## Metabolites in Lactobacillus reuteri culture supernatant from modified brain heart infusion broth

Lactobacillus reuteri (now Limosilactobacillus reuteri), a lactic acid bacterium isolated from the mouse intestine, was grown anaerobically in modified brain heart infusion broth to early stationary phase, with identity checked by 16S sequencing. The cell-free supernatant was extracted with methanol and measured by targeted HILIC LC-MS in negative ion mode. Many lactobacilli break down arginine through the arginine deiminase pathway, which yields citrulline and ornithine.

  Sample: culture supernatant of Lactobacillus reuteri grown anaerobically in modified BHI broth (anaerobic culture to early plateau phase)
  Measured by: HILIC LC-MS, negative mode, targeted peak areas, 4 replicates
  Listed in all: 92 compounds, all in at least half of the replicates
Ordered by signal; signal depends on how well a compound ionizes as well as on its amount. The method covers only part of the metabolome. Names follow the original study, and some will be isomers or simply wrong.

molecule,found_in
Pyroglutamic acid,4/4
Succinic acid,4/4
Adenine,4/4
N-Acetylserine,4/4
Glutamic acid,4/4
Hypoxanthine,4/4
Uracil,4/4
Threonine,4/4
Xanthine,4/4
Lysine,4/4
N-Acetylglycine,4/4
Serine,4/4
Leucine,4/4
Histidine,4/4
Methionine,4/4
N-Acetylglutamic acid,4/4
Phenylalanine,4/4
Guanine,4/4
Tyrosine,4/4
Asparagine,4/4
Citrulline,4/4
Aspartic acid,4/4
Ornithine,4/4
4-Hydroxybenzaldehyde,4/4
Glycerol 3-phosphate,4/4
Tryptophan,4/4
Valine,4/4
N-Acetylaspartic acid,4/4
N-Acetylasparagine,4/4
Carnosine,4/4
Taurine,4/4
Ketoleucine,4/4
N-Acetylalanine,4/4
Hippuric acid,4/4
3-Hydroxybutyric acid,4/4
N-Acetylmethionine,4/4
Uric acid,4/4
Alanine,4/4
Creatinine,4/4
Glutamine,4/4
Nicotinic acid,4/4
3-Methyl-2-oxovaleric acid,3/4
Creatine,4/4
cAMP,4/4
cGMP,4/4
"2',3'-Cyclic CMP",4/4
Pantothenic acid,4/4
Orotic acid,4/4
CMP,4/4
Azelaic acid,4/4
Galactose 1-phosphate,4/4
Allantoin,4/4
Pyrrole-2-carboxylic acid,4/4
Riboflavin,4/4
Thymine,4/4
Proline,4/4
Cytidine,4/4
4-Hydroxybenzoic acid,4/4
Glucose 6-phosphate,4/4
Maleamic acid,4/4
Shikimic acid,4/4
3-Hydroxybenzoic acid,4/4
Biotin,4/4
Indoxyl sulfate,4/4
Cysteic acid,4/4
N-Acetyltryptophan,4/4
N-Acetylcysteine,4/4
6-Hydroxynicotinic acid,4/4
Pterin,4/4
trans-4-Hydroxyproline,4/4
5-Hydroxylysine,4/4
4-Guanidinobutanoic acid,4/4
Phosphoethanolamine,4/4
Glucosamine 6-phosphate,4/4
12-Hydroxylauric acid,4/4
Ferulic acid,4/4
Aminoisobutyric acid,4/4
10-Hydroxydecanoic acid,4/4
GMP,4/4
UMP,4/4
Phosphoserine,4/4
Hypotaurine,4/4
Cysteine,4/4
Glucosaminic acid,4/4
Guanidoacetic acid,4/4
dTMP,4/4
Glycocholic acid,3/4
Deoxycytidine,2/4
IMP,3/4
Indolepyruvic acid,3/4
Cinnamaldehyde,2/4
S-Carboxymethyl-cysteine,2/4

Arginine does not appear in the list, while citrulline and ornithine are both present, consistent with arginine catabolism via arginine deiminase. Adenine and N-acetylserine rank unusually high. Pyroglutamic acid may partly arise from glutamine conversion during handling and ionization.